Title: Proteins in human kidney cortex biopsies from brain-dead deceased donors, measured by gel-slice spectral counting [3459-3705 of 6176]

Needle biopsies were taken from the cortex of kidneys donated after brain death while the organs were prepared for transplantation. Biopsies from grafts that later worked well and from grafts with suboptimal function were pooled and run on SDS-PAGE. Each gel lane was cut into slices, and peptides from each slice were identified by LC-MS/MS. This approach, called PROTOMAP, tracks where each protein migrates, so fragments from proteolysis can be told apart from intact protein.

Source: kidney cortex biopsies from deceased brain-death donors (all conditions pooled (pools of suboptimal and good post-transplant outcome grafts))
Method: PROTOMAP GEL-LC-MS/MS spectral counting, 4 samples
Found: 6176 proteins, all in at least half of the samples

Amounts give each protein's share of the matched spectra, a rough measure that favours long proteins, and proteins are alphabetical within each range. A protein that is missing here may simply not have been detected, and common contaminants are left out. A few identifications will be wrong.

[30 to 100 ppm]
Mth938 domain-containing protein (AAMDC) [Q9H7C9]; Adipogenesis regulatory factor (ADIRF) [Q15847]; ADP-dependent glucokinase (ADPGK) [Q9BRR6]; AFG1-like ATPase (AFG1L) [Q8WV93]; 1-acyl-sn-glycerol-3-phosphate acyltransferase alpha (AGPAT1) [Q99943]; Chitobiosyldiphosphodolichol beta-mannosyltransferase (ALG1) [Q9BT22]; Annexin A9 (ANXA9) [O76027]; Aquaporin-2 (AQP2) [P41181]; RNA helicase aquarius (AQR) [O60306].
Arf-GAP with Rho-GAP domain, ANK repeat and PH domain-containing protein 1 (ARAP1) [Q96P48]; Arginase-2, mitochondrial (ARG2) [P78540]; Rho GTPase-activating protein 12 (ARHGAP12) [Q8IWW6]; Arpin (ARPIN) [Q7Z6K5]; Arylsulfatase D (ARSD) [P51689]; Arsenite methyltransferase (AS3MT) [Q9HBK9]; Autophagy-related protein 16-1 (ATG16L1) [Q676U5]; Phospholipid-transporting ATPase IH (ATP11A) [P98196]; BRISC and BRCA1-A complex member 1 (BABAM1) [Q9NWV8].
BAG family molecular chaperone regulator 1 (BAG1) [Q99933]; Integrator complex assembly factor BRAT1 (BRAT1) [Q6PJG6]; Barttin (BSND) [Q8WZ55]; ADP-ribosyl cyclase/cyclic ADP-ribose hydrolase 2 (BST1) [Q10588]; eIF5-mimic protein 1 (BZW2) [Q9Y6E2]; Protein Njmu-R1 (C17orf75) [Q9HAS0]; Calmodulin-like protein 4 (CALML4) [Q96GE6]; Adenylyl cyclase-associated protein 2 (CAP2) [P40123]; Membrane cofactor protein (CD46) [P15529].
Complement component C1q receptor (CD93) [Q9NPY3]; Cell adhesion molecule CEACAM1 (CEACAM1) [P13688]; Complement factor D (CFD) [P00746]; Complement factor H-related protein 2 (CFHR2) [P36980]; Chromosome alignment-maintaining phosphoprotein 1 (CHAMP1) [Q96JM3]; Chloride channel CLIC-like protein 1 (CLCC1) [Q96S66]; Contactin-1 (CNTN1) [Q12860]; Conserved oligomeric Golgi complex subunit 6 (COG6) [Q9Y2V7]; COMM domain-containing protein 2 (COMMD2) [Q86X83].
COMM domain-containing protein 8 (COMMD8) [Q9NX08]; Atypical kinase COQ8B, mitochondrial (COQ8B) [Q96D53]; Cytochrome c oxidase copper chaperone (COX17) [Q14061]; Mast cell carboxypeptidase A (CPA3) [P15088]; Copine-8 (CPNE8) [Q86YQ8]; Oxygen-dependent coproporphyrinogen-III oxidase, mitochondrial (CPOX) [P36551]; Ceramide-1-phosphate transfer protein (CPTP) [Q5TA50]; Cellular retinoic acid-binding protein 1 (CRABP1) [P29762]; Protein CREG1 (CREG1) [O75629].
C-terminal-binding protein 2 (CTBP2) [P56545]; Alpha-catulin (CTNNAL1) [Q9UBT7]; Spliceosome-associated protein CWC15 homolog (CWC15) [Q9P013]; Cysteine-rich and transmembrane domain-containing protein 1 (CYSTM1) [Q9H1C7]; Lariat debranching enzyme (DBR1) [Q9UK59]; Probable ATP-dependent RNA helicase DDX28 (DDX28) [Q9NUL7]; Derlin-1 (DERL1) [Q9BUN8]; 7-dehydrocholesterol reductase (DHCR7) [Q9UBM7]; DnaJ homolog subfamily C member 1 (DNAJC1) [Q96KC8].
Dual specificity protein phosphatase 9 (DUSP9) [Q99956]; Ergosterol biosynthetic protein 28 homolog (ERG28) [Q9UKR5]; Exonuclease 3'-5' domain-containing protein 2 (EXD2) [Q9NVH0]; Exosome complex component RRP4 (EXOSC2) [Q13868]; Gastrotropin (FABP6) [P51161]; Protein FAM107B (FAM107B) [Q9H098]; IgG receptor FcRn large subunit p51 (FCGRT) [P55899]; Fermitin family homolog 3 (FERMT3) [Q86UX7]; FYVE, RhoGEF and PH domain-containing protein 5 (FGD5) [Q6ZNL6].
FHF complex subunit HOOK-interacting protein 1B (FHIP1B) [Q8N612]; Protein FMC1 homolog (FMC1) [Q96HJ9]; Flavin-containing monooxygenase 3 (FMO3) [P31513]; Alpha-ketoglutarate-dependent dioxygenase FTO (FTO) [Q9C0B1]; Gamma-aminobutyric acid receptor-associated protein-like 1 (GABARAPL1) [Q9H0R8]; Large ribosomal subunit protein mL64 (GADD45GIP1) [Q8TAE8]; Polypeptide N-acetylgalactosaminyltransferase 11 (GALNT11) [Q8NCW6]; Transcriptional repressor p66-alpha (GATAD2A) [Q86YP4]; Glutamyl-tRNA(Gln) amidotransferase subunit C, mitochondrial (GATC) [O43716].
Gem-associated protein 5 (GEMIN5) [Q8TEQ6]; GMP reductase 1 (GMPR) [P36959]; Glucosamine 6-phosphate N-acetyltransferase (GNPNAT1) [Q96EK6]; Gasdermin-D (GSDMD) [P57764]; Glutathione S-transferase theta-2B (GSTT2B) [P0CG30]; General transcription factor IIF subunit 2 (GTF2F2) [P13984]; General transcription factor 3C polypeptide 3 (GTF3C3) [Q9Y5Q9]; GTP-binding protein 4 (GTPBP4) [Q9BZE4]; Glycogenin-1 (GYG1) [P46976].
Histone H2AX (H2AX) [P16104]; HIG1 domain family member 2A, mitochondrial (HIGD2A) [Q9BW72]; High mobility group protein HMG-I/HMG-Y (HMGA1) [P17096]; Iron-sulfur cluster co-chaperone protein HscB (HSCB) [Q8IWL3]; Immunoglobulin lambda variable 3-9 (IGLV3-9) [A0A075B6K5]; Integrator complex subunit 13 (INTS13) [Q9NVM9]; Integrator complex subunit 3 (INTS3) [Q68E01]; Iron-sulfur cluster assembly 1 homolog, mitochondrial (ISCA1) [Q9BUE6]; E3 ubiquitin-protein ligase Itchy homolog (ITCH) [Q96J02].
Integrin beta-6 (ITGB6) [P18564]; Uncharacterized protein KIAA2013 (KIAA2013) [Q8IYS2]; Kinesin light chain 1 (KLC1) [Q07866]; Kynurenine--oxoglutarate transaminase 1 (KYAT1) [Q16773]; Trans-3-hydroxy-L-proline dehydratase (L3HYPDH) [Q96EM0]; Ragulator complex protein LAMTOR5 (LAMTOR5) [O43504]; LanC-like protein 2 (LANCL2) [Q9NS86]; La-related protein 4B (LARP4B) [Q92615]; Leucine carboxyl methyltransferase 1 (LCMT1) [Q9UIC8].
Galectin-4 (LGALS4) [P56470]; Protein lin-7 homolog A (LIN7A) [O14910]; Leiomodin-1 (LMOD1) [P29536]; Endoplasmic reticulum junction formation protein lunapark (LNPK) [Q9C0E8]; Leucine-rich repeat and calponin homology domain-containing protein 1 (LRCH1) [Q9Y2L9]; Leucine-rich repeat-containing protein 41 (LRRC41) [Q15345]; U6 snRNA-associated Sm-like protein LSm1 (LSM1) [O15116]; U6 snRNA-associated Sm-like protein LSm7 (LSM7) [Q9UK45]; E3 ubiquitin-protein ligase listerin (LTN1) [O94822].
Latexin (LXN) [Q9BS40]; LYR motif-containing protein 2 (LYRM2) [Q9NU23]; Epididymis-specific alpha-mannosidase (MAN2B2) [Q9Y2E5]; Mini-chromosome maintenance complex-binding protein (MCMBP) [Q9BTE3]; MTOR-associated protein MEAK7 (MEAK7) [Q6P9B6]; Methionine aminopeptidase 1 (METAP1) [P53582]; Microfibril-associated glycoprotein 4 (MFAP4) [P55083]; [F-actin]-monooxygenase MICAL1 (MICAL1) [Q8TDZ2]; MICOS complex subunit MIC10 (MICOS10) [Q5TGZ0].
MOB kinase activator 1A (MOB1A) [Q9H8S9]; MOB kinase activator 2 (MOB2) [Q70IA6]; Myeloperoxidase (MPO) [P05164]; Large ribosomal subunit protein uL16m (MRPL16) [Q9NX20]; Large ribosomal subunit protein mL41 (MRPL41) [Q8IXM3]; Large ribosomal subunit protein mL50 (MRPL50) [Q8N5N7]; Large ribosomal subunit protein mL51 (MRPL51) [Q4U2R6]; Small ribosomal subunit protein mS40 (MRPS18B) [Q9Y676]; Methionine-R-sulfoxide reductase B2, mitochondrial (MSRB2) [Q9Y3D2].
ATP synthase F(0) complex subunit 8 (MT-ATP8) [P03928]; Poly(A) RNA polymerase, mitochondrial (MTPAP) [Q9NVV4]; Methionine synthase (MTR) [Q99707]; Nuclear cap-binding protein subunit 2 (NCBP2) [P52298]; NADH dehydrogenase [ubiquinone] 1 beta subcomplex subunit 1 (NDUFB1) [O75438]; Neuronal growth regulator 1 (NEGR1) [Q7Z3B1]; Negative elongation factor A (NELFA) [Q9H3P2]; Negative elongation factor C/D (NELFCD) [Q8IXH7]; Nuclear factor 1 A-type (NFIA) [Q12857].
NHS-like protein 3 (NHSL3) [Q9P206]; Nucleoside diphosphate kinase 6 (NME6) [O75414]; Nicotinamide N-methyltransferase (NNMT) [P40261]; Nitric oxide synthase 3 (NOS3) [P29474]; Cytosolic Fe-S cluster assembly factor NUBP1 (NUBP1) [P53384]; Diphosphoinositol polyphosphate phosphohydrolase 1 (NUDT3) [O95989]; Nuclear pore complex protein Nup85 (NUP85) [Q9BW27]; Esterase OVCA2 (OVCA2) [Q8WZ82]; Prolyl 3-hydroxylase 2 (P3H2) [Q8IVL5].
Protein-arginine deiminase type-2 (PADI2) [Q9Y2J8]; PRKC apoptosis WT1 regulator protein (PAWR) [Q96IZ0]; Protein PBDC1 (PBDC1) [Q9BVG4]; Protein polybromo-1 (PBRM1) [Q86U86]; PDZ and LIM domain protein 4 (PDLIM4) [P50479]; Chronophin (PDXP) [Q96GD0]; Peroxisomal biogenesis factor 19 (PEX19) [P40855]; Phosphatase and actin regulator 4 (PHACTR4) [Q8IZ21]; Phosphorylase b kinase regulatory subunit alpha, liver isoform (PHKA2) [P46019].
Phosphoinositide 3-kinase adapter protein 1 (PIK3AP1) [Q6ZUJ8]; Phosphatidylinositol 4,5-bisphosphate 3-kinase catalytic subunit beta isoform (PIK3CB) [P42338]; Phosphatidylserine decarboxylase proenzyme, mitochondrial (PISD) [Q9UG56]; Membrane-associated phosphatidylinositol transfer protein 1 (PITPNM1) [O00562]; Putative phospholipase B-like 2 (PLBD2) [Q8NHP8]; Pleckstrin homology domain-containing family A member 1 (PLEKHA1) [Q9HB21]; Pleckstrin homology domain-containing family G member 3 (PLEKHG3) [A1L390]; Phospholipid transfer protein (PLTP) [P55058]; Bifunctional polynucleotide phosphatase/kinase (PNKP) [Q96T60].
DNA-directed RNA polymerases I, II, and III subunit RPABC1 (POLR2E) [P19388]; DNA-directed RNA polymerase II subunit RPB11-a (POLR2J) [P52435]; Protein phosphatase methylesterase 1 (PPME1) [Q9Y570]; Serine/threonine-protein phosphatase 1 regulatory subunit 10 (PPP1R10) [Q96QC0]; Protein phosphatase 1 regulatory subunit 14A (PPP1R14A) [Q96A00]; Phostensin (PPP1R18) [Q6NYC8]; Protein phosphatase inhibitor 2 (PPP1R2) [P41236]; Serine/threonine-protein phosphatase 2A 56 kDa regulatory subunit alpha isoform (PPP2R5A) [Q15172]; Vitamin K-dependent protein S (PROS1) [P07225].
Polypyrimidine tract-binding protein 2 (PTBP2) [Q9UKA9]; Prostaglandin F2 receptor negative regulator (PTGFRN) [Q9P2B2]; Tyrosine-protein phosphatase non-receptor type 12 (PTPN12) [Q05209]; Receptor-type tyrosine-protein phosphatase mu (PTPRM) [P28827]; Pumilio homolog 1 (PUM1) [Q14671]; Queuine tRNA-ribosyltransferase accessory subunit 2 (QTRT2) [Q9H974]; Ras-related protein Rab-12 (RAB12) [Q6IQ22]; Ras-related protein Rab-22A (RAB22A) [Q9UL26]; Rab GTPase-binding effector protein 2 (RABEP2) [Q9H5N1].
Geranylgeranyl transferase type-2 subunit beta (RABGGTB) [P53611]; mRNA export factor RAE1 (RAE1) [P78406]; Histone-binding protein RBBP4 (RBBP4) [Q09028]; RCC1-like G exchanging factor-like protein (RCC1L) [Q96I51]; RAD50-interacting protein 1 (RINT1) [Q6NUQ1]; Rho family-interacting cell polarization regulator 1 (RIPOR1) [Q6ZS17]; Protein XRP2 (RP2) [O75695]; Replication protein A 14 kDa subunit (RPA3) [P35244]; RNA polymerase II-associated protein 3 (RPAP3) [Q9H6T3].
Ribose-5-phosphate isomerase (RPIA) [P49247]; Ribosomal protein eL42-like (RPL36AL) [Q969Q0]; U4/U6.U5 tri-snRNP-associated protein 1 (SART1) [O43290]; Stromal cell-derived factor 2-like protein 1 (SDF2L1) [Q9HCN8]; Protein transport protein Sec24D (SEC24D) [O94855]; Selenoprotein F (SELENOF) [O60613]; Semaphorin-4B (SEMA4B) [Q9NPR2]; Delta-sarcoglycan (SGCD) [Q92629]; Sphingosine-1-phosphate lyase 1 (SGPL1) [O95470].
Protein Shroom3 (SHROOM3) [Q8TF72]; Solute carrier family 12 member 2 (SLC12A2) [P55011]; Mitochondrial ornithine transporter 1 (SLC25A15) [Q9Y619]; Mitochondrial glutathione transporter SLC25A40 (SLC25A40) [Q8TBP6]; Mitochondrial outer membrane protein SLC25A46 (SLC25A46) [Q96AG3]; Choline transporter-like protein 1 (SLC44A1) [Q8WWI5]; Multidrug and toxin extrusion protein 1 (SLC47A1) [Q96FL8]; Mothers against decapentaplegic homolog 2 (SMAD2) [Q15796]; Small integral membrane protein 20 (SMIM20) [Q8N5G0].
Sphingomyelin phosphodiesterase 4 (SMPD4) [Q9NXE4]; Cyclic GMP-AMP phosphodiesterase SMPDL3A (SMPDL3A) [Q92484]; Proto-oncogene tyrosine-protein kinase Src (SRC) [P12931]; Serine/arginine-rich splicing factor 10 (SRSF10) [O75494]; Signal transducing adapter molecule 1 (STAM) [Q92783]; START domain-containing protein 10 (STARD10) [Q9Y365]; Signal transducer and activator of transcription 2 (STAT2) [P52630]; Metalloreductase STEAP4 (STEAP4) [Q687X5]; Serine/threonine-protein kinase 38-like (STK38L) [Q9Y2H1].
Syntaxin-binding protein 1 (STXBP1) [P61764]; Small ubiquitin-related modifier 1 (SUMO1) [P63165]; Protein TANC1 (TANC1) [Q9C0D5]; Transport and Golgi organization protein 2 homolog (TANGO2) [Q6ICL3]; Antigen peptide transporter 1 (TAP1) [Q03518]; Antigen peptide transporter 2 (TAP2) [Q03519]; Thyroid hormone receptor-associated protein 3 (THRAP3) [Q9Y2W1]; tRNA (guanine(6)-N(2))-methyltransferase THUMP3 (THUMPD3) [Q9BV44]; Fructose-2,6-bisphosphatase TIGAR (TIGAR) [Q9NQ88].
Tight junction protein ZO-3 (TJP3) [O95049]; Transmembrane emp24 domain-containing protein 1 (TMED1) [Q13445]; Transmembrane protein 143 (TMEM143) [Q96AN5]; Cell cycle control protein 50A (TMEM30A) [Q9NV96]; Thioredoxin-related transmembrane protein 4 (TMX4) [Q9H1E5]; Mitochondrial import receptor subunit TOM20 homolog (TOMM20) [Q15388]; Tumor protein D53 (TPD52L1) [Q16890]; EKC/KEOPS complex subunit TPRKB (TPRKB) [Q9Y3C4]; Trafficking protein particle complex subunit 12 (TRAPPC12) [Q8WVT3].
Trafficking protein particle complex subunit 8 (TRAPPC8) [Q9Y2L5]; Tetraspanin-9 (TSPAN9) [O75954]; Gamma-tubulin complex component 2 (TUBGCP2) [Q9BSJ2]; Ubiquitin-conjugating enzyme E2 Z (UBE2Z) [Q9H832]; Protein unc-13 homolog B (UNC13B) [O14795]; Deubiquitinating protein VCPIP1 (VCPIP1) [Q96JH7]; WD repeat-containing protein 70 (WDR70) [Q9NW82]; Wolframin (WFS1) [O76024]; ATPase WRNIP1 (WRNIP1) [Q96S55].

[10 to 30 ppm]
Bcl-2-associated transcription factor 1 (BCLAF1) [Q9NYF8]; Adenylyltransferase and sulfurtransferase MOCS3 (MOCS3) [O95396]; Nucleoporin p54 (NUP54) [Q7Z3B4]; Transforming acidic coiled-coil-containing protein 1 (TACC1) [O75410].